## FRD1 – Fumarate reductase 1 in Saccharomyces cerevisiae

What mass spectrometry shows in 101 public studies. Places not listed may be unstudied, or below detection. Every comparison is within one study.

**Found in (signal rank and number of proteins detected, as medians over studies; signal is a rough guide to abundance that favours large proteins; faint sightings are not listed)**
  cultured cells	rank 390 of 2800 (94 studies, middle half 260 to 510)
  meiotic cells	rank 420 of 2600 (1 study)
  colonies	rank 480 of 2500 (1 study)

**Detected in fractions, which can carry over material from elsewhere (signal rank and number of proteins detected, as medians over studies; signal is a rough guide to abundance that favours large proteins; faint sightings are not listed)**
  cultured cells, soluble fraction	rank 300 of 2700 (3 studies, 120 to 300)
  cultured cells, cytosol	rank 570 of 2600 (1 study)
  cultured cells, chromatin	rank 1100 of 4600 (1 study)

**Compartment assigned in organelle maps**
  cytosol	yeast cells

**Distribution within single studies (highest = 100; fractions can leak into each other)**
  fractions of cultured cells: whole 100, crude membranes 13, carbonate-washed membranes 8, ER membranes, Rtn1 immunoisolation 4
  fractions of cultured cells: cytosol 100, 3,000 g pellet 23, 1,000 g pellet 20, 12,000 g pellet 19, down to 78,000 g pellet 2

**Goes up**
  24 h vs start of fermentation, in Saccharomyces cerevisiae yeast cells in beer fermentation: 2.9× (n=2)
  tunicamycin (4 h) vs untreated, in wild-type Saccharomyces cerevisiae cells grown in SCD medium: 1.5× (n=4)
  nitrogen limitation (C/N 50) vs carbon limitation, in Saccharomyces cerevisiae chemostat cultures at dilution rate 0.2 per hour: 1.4× (n=2)
  ups1Δ vs wild type, in Saccharomyces cerevisiae cells grown in synthetic complete glucose medium: 1.6× (n=4)
  Zeocin vs untreated, in wild-type cells, in chromatin fraction of alpha-factor G1-arrested Saccharomyces cerevisiae cells: 1.7× (n=3)
  42 °C for 60 min vs 25 °C, wild type, in Saccharomyces cerevisiae cells: 2.4× (n=3)
  42 °C for 60 min vs 25 °C, Hsf1-depleted Msn2/4-deleted cells, in Saccharomyces cerevisiae cells: 2.7× (n=3)
  37 °C for 60 min vs 25 °C, Hsf1-depleted Msn2/4-deleted cells, in Saccharomyces cerevisiae cells: 3.2× (n=3)
  42 °C for 30 min vs 25 °C, control strain, in Saccharomyces cerevisiae anchor-away strain cells: 1.7× (n=3)
  5 h vs 0 h in sporulation medium, in diploid SK1 budding yeast cells: 1.7× (n=3)
  10 h vs 0 h in sporulation medium, in diploid SK1 budding yeast cells: 1.6× (n=3)
  desiccated and rehydrated soluble fraction vs total lysate, in clarified lysate of Saccharomyces cerevisiae BY4742 cells from log-phase culture: 2.4× (n=3)
  8 mM DTT (2 h) vs untreated, in whole-cell homogenate of Saccharomyces cerevisiae (strain SSY122) cells grown in SCD medium: 2.2× (n=3)
  prior heat shock vs no heat shock, 1 h glucose starvation, in haploid Saccharomyces cerevisiae cells grown in SCD medium: 2× (n=4)
  prior heat shock vs no heat shock, 20 h glucose starvation, in haploid Saccharomyces cerevisiae cells grown in SCD medium: 1.8× (n=4)
  37 °C vs 23 °C in wild type, in mitochondria isolated from Saccharomyces cerevisiae YPH499 cells: 1.5× (n=4)

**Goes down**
  12 °C vs 30 °C, in Saccharomyces cerevisiae bioethanol strain Ethanol Red grown in anaerobic glucose-limited chemostats: 3.3× (n=3)
  10 mM 3-AT (15 min) vs untreated, monosome fraction, in sucrose gradient fractions of formaldehyde-crosslinked cytoplasmic extracts from Saccharomyces cerevisiae BY4741 cells: 1.7× (n=4)

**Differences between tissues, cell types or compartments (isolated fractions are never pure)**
  Elo3-isolated ER membranes vs whole cell lysate, in Saccharomyces cerevisiae cells expressing Elo3 bait grown in SCD complete medium: 8.5× lower (n=3)
  Rtn1-isolated ER membranes vs whole cell lysate, in Saccharomyces cerevisiae cells expressing Rtn1 bait grown in SCD complete medium: 6.5× lower (n=3)